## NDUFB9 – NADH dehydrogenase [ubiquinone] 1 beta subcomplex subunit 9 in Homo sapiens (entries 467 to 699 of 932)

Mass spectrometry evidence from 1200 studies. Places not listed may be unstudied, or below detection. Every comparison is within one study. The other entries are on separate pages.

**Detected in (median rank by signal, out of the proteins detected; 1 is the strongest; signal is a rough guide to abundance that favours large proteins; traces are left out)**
  platelets  rank 1800 of 3300 (4 studies, 950 to 2300)
  foreskin fibroblasts  rank 1700 of 3000 (3 studies, 1300 to 4400)
  A549-hACE2 cells (Homo sapiens with Severe acute respiratory syndrome coronavirus 2)  rank 2600 of 6700 (1 study)
  retinal pigment epithelium  rank 2600 of 7100 (1 study)
  A375R cells  rank 2400 of 5600 (1 study)
  HD-MB03 cells  rank 2100 of 4300 (2 studies, 2000 to 2100)
  MAST109 cells  rank 2900 of 8700 (1 study)
  Caco-2 cells  rank 2200 of 4900 (4 studies, 520 to 2700)
  WM239A cells  rank 2700 of 7200 (1 study)
  intermediate monocytes  rank 2000 of 4100 (1 study)
  aortic valve  rank 2000 of 3800 (1 study)
  melanoma  rank 2500 of 6100 (2 studies, 1400 to 3500)
  monocyte-derived dendritic cells  rank 1500 of 2100 (1 study)
  myospheres  rank 1600 of 2500 (1 study)
  SUIT-2 cells  rank 1600 of 2500 (1 study)
  ARPE-19 cells  rank 2600 of 6600 (2 studies, 2200 to 3000)
  colon cancer cells  rank 2500 of 6100 (1 study)
  circulating osteoprogenitor cells  rank 1700 of 2900 (1 study)
  SKM-1 cells  rank 2500 of 6000 (1 study)
  SGBS preadipocytes  rank 1600 of 2600 (1 study)
  HPNE cells  rank 2200 of 4900 (1 study)
  neural stem cells  rank 2900 of 8400 (2 studies, 2700 to 3200)
  pancreatic neuroendocrine neoplasm  rank 2700 of 7000 (1 study)
  OMM2.3 cells  rank 1800 of 3300 (1 study)
  bone marrow leukemic blasts  rank 1500 of 2200 (1 study)
  prostate  rank 2200 of 4700 (2 studies, 1700 to 2700)
  SeAx cells  rank 1900 of 3500 (1 study)
  bone marrow mesenchymal progenitor cells  rank 1900 of 3500 (1 study)
  synovial fibroblasts  rank 2500 of 6000 (1 study)
  glioma stem cells  rank 3000 of 8500 (2 studies, 2700 to 3200)
  MDA-MB-231 cells  rank 2400 of 5400 (18 studies, middle half 1800 to 2700)
  MRC-5 cells  rank 1900 of 3500 (1 study)
  SK-N-SH cells (Homo sapiens with West Nile virus)  rank 1800 of 3200 (1 study)
  coronary artery smooth muscle cells  rank 2000 of 3700 (2 studies, 1900 to 2000)
  BT12 cells  rank 1600 of 2400 (1 study)
  H1975 cells  rank 1800 of 3000 (1 study)
  SK-N-SH cells (Homo sapiens with Japanese encephalitis virus)  rank 1800 of 3200 (1 study)
  vertebra  rank 2500 of 5700 (1 study)
  HLE-B3 cells  rank 2200 of 4600 (1 study)
  Jurkat cells  rank 2600 of 6300 (14 studies, middle half 1600 to 3100)
  DLD-1 cells  rank 2200 of 4600 (7 studies, 1100 to 2600)
  Huh7 cells (Homo sapiens with Severe acute respiratory syndrome coronavirus 2)  rank 2500 of 5900 (2 studies, 2400 to 2600)
  hepatic progenitor cells  rank 1900 of 3400 (1 study)
  mitral valve  rank 1800 of 3000 (1 study)
  SU-DIPGXIII cells  rank 1700 of 2600 (1 study)
  PLB-985 cells  rank 2500 of 5900 (1 study)
  A375 cells  rank 2500 of 5900 (12 studies, middle half 1600 to 3200)
  MO3.13 cells  rank 1900 of 3200 (1 study)
  BLM cells  rank 2900 of 7700 (1 study)
  tumor  rank 2600 of 6200 (1 study)
  hematopoietic stem cells  rank 1900 of 3500 (1 study)
  UT-7 cells  rank 2500 of 5900 (1 study)
  OPM-2 cells  rank 3000 of 8100 (1 study)
  A-498 cells  rank 2400 of 5300 (2 studies, 1500 to 3300)
  PEER cells  rank 1900 of 3400 (1 study)
  hTERT-BJ-5ta fibroblasts  rank 1600 of 2300 (1 study)
  ME-1 cells  rank 2500 of 5800 (1 study)
  liver spheroids  rank 2000 of 3700 (2 studies, 810 to 3300)
  SU.86.86 cells  rank 3000 of 7900 (1 study)
  EA.hy926 cells  rank 3000 of 7900 (2 studies, 1700 to 4200)
  ERα-CALUX cells  rank 2300 of 4700 (1 study)
  mature monocyte-derived dendritic cells (Homo sapiens with human herpesvirus 2)  rank 2100 of 3800 (1 study)
  92-1 cells  rank 1800 of 2900 (1 study)
  MM.1S cells  rank 2600 of 5900 (7 studies, 1700 to 5100)
  Panc-1 cells  rank 2700 of 6600 (5 studies, 1100 to 5000)
  nasal epithelium ALI culture (Homo sapiens with Severe acute respiratory syndrome coronavirus 2)  rank 2200 of 4300 (1 study)
  MDA-MB-468 cells  rank 2500 of 5400 (4 studies, 1300 to 3400)
  neutrophils  rank 1700 of 2700 (2 studies, 1600 to 1800)
  HEL92.1.7 cells  rank 2600 of 5800 (1 study)
  skin mast cells  rank 1800 of 2900 (1 study)
  head and neck squamous cell carcinoma tumor  rank 3200 of 9200 (1 study)
  KG-1a cells  rank 2600 of 6000 (1 study)
  blood platelets  rank 1900 of 3200 (3 studies, 470 to 2800)
  RERF-LC-KJ cells  rank 1900 of 3300 (1 study)
  NCI-H1650 cells  rank 2000 of 3300 (1 study)
  skin  rank 2300 of 4700 (5 studies, 1500 to 3000)
  nasal epithelium ALI culture  rank 2200 of 4300 (1 study)
  Hs 766T cells  rank 1800 of 2700 (1 study)
  HBLAK cells  rank 1700 of 2400 (1 study)
  frontal lobe  rank 1900 of 3000 (1 study)
  NT2-D1 cells  rank 2400 of 4800 (1 study)
  testis  rank 2600 of 5700 (1 study)
  UPMM2 cells  rank 1900 of 3000 (1 study)
  ALL-SIL cells  rank 2000 of 3300 (1 study)
  mesenchymal stem cells  rank 2400 of 4800 (4 studies, 510 to 3300)
  differentiated neurons  rank 2000 of 3200 (1 study)
  pancreatic islets  rank 2400 of 4700 (3 studies, 1300 to 2600)
  NCI-H292 cells  rank 2700 of 6000 (1 study)
  colorectal adenoma  rank 2500 of 5200 (2 studies, 2300 to 2700)
  ACHN cells  rank 2100 of 3400 (1 study)
  MOLT-4 cells  rank 2600 of 5600 (2 studies, 1800 to 3500)
  OMM2.5 cells  rank 2000 of 3400 (1 study)
  Caki-1 cells  rank 2000 of 3400 (1 study)
  naive pluripotent stem cells  rank 2300 of 4300 (1 study)
  Mast97 cells  rank 3300 of 8700 (1 study)
  pancreatic stellate cells  rank 2300 of 4200 (1 study)
  OKF6/TERT1 cells  rank 2300 of 4100 (1 study)
  HCT-15 cells  rank 2700 of 5900 (2 studies, 2500 to 2900)
  1321N1 cells  rank 3700 of 11000 (1 study)
  Huh7 xenograft tumor (Homo sapiens with Mus musculus)  rank 2400 of 4400 (1 study)
  ECRF24 cells  rank 2100 of 3300 (1 study)
  endothelial cells  rank 2400 of 4300 (1 study)
  BT-549 cells  rank 3000 of 7000 (3 studies, 2100 to 3000)
  DU145 cells  rank 2800 of 6200 (2 studies, 2600 to 3100)
  cancer cell lines  rank 3000 of 6900 (2 studies, 2900 to 3200)
  HaCaT cells  rank 2500 of 4900 (6 studies, 280 to 3600)
  SiHa cells (Homo sapiens with Human papillomavirus type 16)  rank 2300 of 3900 (1 study)
  bronchial epithelial cells (Homo sapiens with Severe acute respiratory syndrome coronavirus 2)  rank 2700 of 5400 (1 study)
  sonicate fluid  rank 1900 of 2700 (1 study)
  iPSC-derived retinal pigment epithelium  rank 3200 of 7600 (1 study)
  CD34+ hematopoietic stem/progenitor cells  rank 3100 of 7000 (1 study)
  AC16 cells (Homo sapiens with Severe acute respiratory syndrome coronavirus 2)  rank 2400 of 4400 (1 study)
  olfactory neuroepithelial cells  rank 2000 of 2900 (1 study)
  LS1034 cells  rank 3300 of 7900 (1 study)
  dental pulp stem cells  rank 2500 of 4400 (1 study)
  HFFF-TERT fibroblasts (Homo sapiens with Human betaherpesvirus 5)  rank 3100 of 7000 (2 studies, 2400 to 3800)
  blood  rank 2200 of 3400 (1 study)
  GAMG cells  rank 3100 of 7000 (2 studies, 3000 to 3300)
  T-ALL cells  rank 2600 of 4800 (2 studies, 720 to 4500)
  colon submucosa/wall  rank 2100 of 3000 (1 study)
  OCI-AML3 cells  rank 2500 of 4300 (3 studies, 1500 to 2500)
  dermal microvascular endothelial cells  rank 3100 of 6700 (2 studies, 2800 to 3300)
  RS4;11 cells  rank 2900 of 5800 (1 study)
  Capan-2 cells  rank 2700 of 4900 (1 study)
  A549-ACE2 cells  rank 2900 of 5700 (3 studies, 2500 to 3800)
  A673 cells  rank 2900 of 5900 (2 studies, 1900 to 4000)
  Expi293F cells  rank 2200 of 3400 (1 study)
  HK-2 cells (Homo sapiens with Severe acute respiratory syndrome coronavirus 2)  rank 2500 of 4300 (1 study)
  low-density neutrophils  rank 2200 of 3200 (1 study)
  adipose tissue mast cells  rank 2100 of 3000 (1 study)
  iPSC-derived neuronal cells  rank 3300 of 7600 (1 study)
  carotid atherosclerotic plaque  rank 2500 of 4400 (1 study)
  A549 cells (Homo sapiens with Simian adenovirus Y25 with Severe acute respiratory syndrome coronavirus 2)  rank 3100 of 6400 (1 study)
  Caco-2 cells (Homo sapiens with Severe acute respiratory syndrome coronavirus 2)  rank 2700 of 4900 (3 studies, 2200 to 3100)
  MCF7 and T47D cells  rank 3300 of 7400 (1 study)
  UM-UC-3 cells  rank 2500 of 4100 (2 studies, 2100 to 2900)
  iPSC-derived neural cells  rank 3500 of 8300 (1 study)
  iPSC-derived astrocytes (Homo sapiens with JC polyomavirus)  rank 3400 of 7600 (1 study)
  bronchial epithelial cells (Homo sapiens with Severe acute respiratory syndrome-related coronavirus)  rank 2900 of 5400 (1 study)
  blood neutrophils  rank 2500 of 4000 (6 studies, 2000 to 2800)
  MIA PaCa-2 cells  rank 2900 of 5700 (8 studies, middle half 2700 to 3200)
  skin-derived mast cells  rank 2500 of 4100 (1 study)
  BT-20 cells  rank 3000 of 6000 (2 studies, 1900 to 4200)
  N/TERT keratinocytes  rank 2700 of 4700 (1 study)
  SKOV3-IP1 cells  rank 3100 of 6300 (1 study)
  UPMM3 cells  rank 2200 of 3200 (1 study)
  A431/CCKBR cells  rank 2300 of 3500 (1 study)
  SW48 cells  rank 2300 of 3400 (1 study)
  PNT1A cells  rank 2900 of 5300 (1 study)
  NALM-6 cells  rank 3600 of 8100 (1 study)
  imBMEP-A cells  rank 2400 of 3500 (1 study)
  embryoid bodies  rank 3400 of 7200 (1 study)
  JeKo-1 cells  rank 3000 of 5500 (1 study)
  ML-2 cells  rank 3000 of 5800 (1 study)
  MKL-1 cells (Homo sapiens with Merkel cell polyomavirus)  rank 2500 of 3900 (1 study)
  kidney tubular epithelial cells  rank 3800 of 9200 (1 study)
  thoracic aorta  rank 3300 of 6800 (1 study)
  renal proximal tubular epithelial cells  rank 3500 of 7500 (1 study)
  Huh7 cells (Homo sapiens with SARS coronavirus)  rank 3200 of 6500 (1 study)
  Burkitt lymphoma tumor  rank 2800 of 4900 (1 study)
  A549-ACE2 cells (Homo sapiens with Severe acute respiratory syndrome coronavirus 2)  rank 3000 of 5700 (3 studies, 2500 to 3900)
  SET-2 cells  rank 3100 of 5900 (1 study)
  A549-ACE2 cells (Homo sapiens with Severe acute respiratory syndrome-related coronavirus)  rank 3100 of 5700 (1 study)
  Kasumi-1 cells  rank 2900 of 5200 (2 studies, 2900 to 3000)
  urothelial cells  rank 3500 of 7500 (1 study)
  Hs 578T cells  rank 3100 of 5600 (2 studies, 2500 to 3600)
  renal proximal tubular epithelial cells (Homo sapiens with BK polyomavirus)  rank 3500 of 7500 (1 study)
  urothelial cells (Homo sapiens with BK polyomavirus)  rank 3600 of 7500 (1 study)
  induced regulatory T cells  rank 2400 of 3500 (1 study)
  skull bone marrow  rank 2700 of 4300 (1 study)
  stem cell-derived islets  rank 2800 of 4700 (1 study)
  SK-N-SH cells (Homo sapiens with Severe acute respiratory syndrome coronavirus 2)  rank 2800 of 4600 (1 study)
  HEL cells  rank 3100 of 5500 (1 study)
  Mono-Mac-6 cells  rank 3200 of 6000 (1 study)
  U1 cells (Homo sapiens with Human immunodeficiency virus 1)  rank 3300 of 6400 (1 study)
  KBM-7 cells  rank 3600 of 7500 (1 study)
  WaGa cells (Homo sapiens with Merkel cell polyomavirus)  rank 2700 of 4200 (1 study)
  AsPC-1 cells  rank 3100 of 5300 (2 studies, 2400 to 3700)
  MM6 cells  rank 3300 of 5900 (1 study)
  LPS141 cells  rank 3500 of 6600 (1 study)
  RC-K8 cells  rank 3800 of 7800 (1 study)
  pancreatic stroma  rank 3100 of 5300 (1 study)
  HFFF2 cells  rank 3500 of 6700 (1 study)
  NCI-H1975 cells  rank 3800 of 7900 (1 study)
  hTERT RPE-1 cells  rank 3600 of 7100 (3 studies, 1700 to 4400)
  HFFF-TERT fibroblasts (Homo sapiens with human cytomegalovirus)  rank 3300 of 5800 (1 study)
  U-937 cells  rank 3400 of 6100 (4 studies, 1300 to 3800)
  Huh7 cells (Homo sapiens with MERS coronavirus)  rank 3600 of 6900 (1 study)
  HMy2.C1R cells  rank 3800 of 7700 (1 study)
  metastatic pancreatic ductal adenocarcinoma tumor  rank 3700 of 7000 (1 study)
  ovarian carcinoma  rank 2900 of 4400 (1 study)
  peripheral blood mononuclear cells  rank 3400 of 6100 (4 studies, 2700 to 3600)
  iPSC-derived cardioids  rank 3000 of 4600 (1 study)
  HFFF2 cells (Homo sapiens with Human betaherpesvirus 5)  rank 3700 of 6800 (1 study)
  breast  rank 3400 of 5900 (3 studies, 1200 to 4100)
  LNCaP AI cells  rank 3700 of 6700 (1 study)
  mesangial cells  rank 3700 of 6800 (1 study)
  HaCaT cells (Homo sapiens with Human alphaherpesvirus 1)  rank 3400 of 5800 (1 study)
  SNU-C5 cells (Homo sapiens with Escherichia coli)  rank 4300 of 9100 (1 study)
  pleura  rank 3400 of 5500 (1 study)
  HFFF-TERT fibroblasts  rank 3800 of 6900 (2 studies, 3400 to 4100)
  Ewing sarcoma xenograft tumors (Homo sapiens with Mus musculus)  rank 3400 of 5600 (1 study)
  stem cell-derived cerebral organoids  rank 3400 of 5600 (1 study)
  1BR3-hTERT cells  rank 4000 of 7400 (1 study)
  HFFF-TERT fibroblasts (Homo sapiens with Vaccinia virus)  rank 3900 of 6900 (2 studies, 3500 to 4200)
  fibroblasts (Homo sapiens with human cytomegalovirus)  rank 3800 of 6600 (1 study)
  cultured breast cell line  rank 3900 of 6900 (1 study)
  THP-1 macrophages (Homo sapiens with Vaccinia virus)  rank 4000 of 7200 (1 study)
  ovarian clear cell carcinoma cells  rank 3700 of 6100 (1 study)
  SNU-C5 cells  rank 4200 of 8000 (1 study)
  KM12L4a cells  rank 3600 of 5600 (1 study)
  Hep3B2.1-7 cells  rank 3900 of 6600 (1 study)
  NCI-H1568 cells  rank 4100 of 7200 (1 study)
  placenta barrier model  rank 4100 of 7000 (1 study)
  Flp-In T-REx 293 cells  rank 4500 of 8300 (1 study)
  COR-L24 cells  rank 4600 of 8500 (1 study)
  tumor pericytes  rank 3800 of 5600 (1 study)
  vertebra bone marrow  rank 3800 of 5400 (1 study)
  JJN-3 cells  rank 4800 of 8400 (1 study)
  EGI-1 cells  rank 4000 of 5800 (1 study)
  RCC4 cells  rank 4200 of 6300 (1 study)
  NCI-H929 cells  rank 4900 of 8500 (1 study)
  cervical squamous cell carcinoma cells  rank 4200 of 6300 (1 study)
  HPAC cells  rank 4200 of 6100 (1 study)
  SK-MEL-147 cells  rank 4800 of 8000 (1 study)
  GSC456 glioblastoma stem cells  rank 4500 of 7000 (1 study)
  lymphoma cell lines  rank 5300 of 9100 (1 study)
  SNU-423 cells  rank 4500 of 6600 (1 study)
  iPSC-derived midbrain progenitor cells  rank 4500 of 6700 (1 study)
  D283 Med cells  rank 5500 of 9600 (1 study)
  OCI-Ly1 cells  rank 5100 of 7900 (1 study)
  SW1990 cells  rank 4800 of 7000 (1 study)
  hESC-derived organoids  rank 4900 of 7200 (1 study)